Title: KIAA0753 (Protein moonraker) in Homo sapiens

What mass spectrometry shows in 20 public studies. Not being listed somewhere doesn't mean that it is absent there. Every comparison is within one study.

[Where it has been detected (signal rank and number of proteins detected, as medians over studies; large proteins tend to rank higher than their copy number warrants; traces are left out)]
AsPC-1 cells — rank 1800 of 6700 (1 study)
cancer cell lines — rank 3500 of 7300 (1 study)
mesenchymal stem cells — rank 3900 of 6300 (1 study)
HEK293T cells — rank 4400 of 6900 (2 studies, 3600 to 5200)
induced pluripotent stem cells — rank 4600 of 7100 (1 study)
Flp-In T-REx 293 cells — rank 5000 of 8300 (1 study)
A375 cells — rank 5200 of 9000 (1 study)
HCT116 cells — rank 5300 of 9000 (1 study)
BT-549 cells — rank 5100 of 7500 (1 study)
HEK293 cells — rank 5800 of 8700 (1 study)
KYSE-270 cells — rank 5700 of 8300 (1 study)
Huh7 cells — rank 7300 of 11000 (1 study)

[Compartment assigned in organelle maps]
centrosome — HEK293 cells

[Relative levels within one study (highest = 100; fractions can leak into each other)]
BT-549 cells 100, HCC1937 cells 75, HCC1187 cells 66, HCC1954 cells 52, down to HCC70 cells 36
AsPC-1 cells 100, PANC-1 cells 74, MIA PaCa-2 cells 21, HPAC cells 9, down to SW1990 cells 2

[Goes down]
covalent PIN1 inhibitor CL41 vs DMSO [cultured human cells]: 1.5× (n=2)
hypoxia vs normoxia, both at pH 6.4 [human SW1222 colorectal cancer cells]: 2.3× (n=3)
acidic pH 6.4 vs pH 7.4, both in hypoxia [human SW1222 colorectal cancer cells]: 2.4× (n=3)

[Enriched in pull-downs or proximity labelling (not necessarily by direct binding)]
PSMA4-miniTurbo pull-down vs miniTurbo-only control pull-down, both untreated [streptavidin pull-downs of biotinylated proteins from human HEK293 (Flp-In T-REx) cells expressing PSMA4-miniTurbo vs streptavidin pull-downs of biotinylated proteins from human HEK293 (Flp-In T-REx) cells expressing miniTurbo alone]: 3.7× (n=4)

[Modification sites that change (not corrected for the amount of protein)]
S190 phosphorylation (Q2KHM9): 10% serum (10 min) vs untreated [human BT-474 cells]: 4× higher (n=4)
S287 phosphorylation (Q2KHM9): MRTX1257 (24 h) vs DMSO [human NCI-H358 lung cancer cells]: 1.8× lower (n=4)
S287 phosphorylation (Q2KHM9): MRTX1257 (24 h) vs DMSO [human MIA PaCa-2 pancreatic cancer cells]: 2.5× lower (n=4)
S287 phosphorylation (Q2KHM9): vvDD-IL2 vaccinia virus infection vs mock [human PANC-1 pancreatic carcinoma cells]: 1.8× lower (n=4)
S287 phosphorylation (Q2KHM9): 4 days vs 0 min of differentiation [human pluripotent stem cells differentiating into cerebral organoids]: 1.8× lower (n=4)
S287 phosphorylation (Q2KHM9): 8 days vs 0 min of differentiation [human pluripotent stem cells differentiating into cerebral organoids]: 2× lower (n=4)
S409 phosphorylation (Q2KHM9): vvDD-IL2 vaccinia virus infection vs mock [human PANC-1 pancreatic carcinoma cells]: 1.4× lower (n=4)
S564 phosphorylation (Q2KHM9): 10% serum (10 min) vs untreated [human cardiac myocytes (HCM) in culture]: 2.1× lower (n=4)
S672 phosphorylation (Q2KHM9): 10% serum (10 min) vs untreated [human DLD-1 cells]: 3× lower (n=4)
S672 phosphorylation (Q2KHM9): 10% serum (10 min) vs untreated [human ML-1 cells]: 48× lower (n=4)
S700 phosphorylation (Q2KHM9): 10% serum (10 min) vs untreated [human DLD-1 cells]: 9.1× higher (n=4)
S700 phosphorylation (Q2KHM9): 10% serum (10 min) vs untreated [human ML-1 cells]: 5.3× higher (n=4)
S826 phosphorylation (Q2KHM9): MRTX1257 (24 h) vs DMSO [human MIA PaCa-2 pancreatic cancer cells]: 1.5× lower (n=4)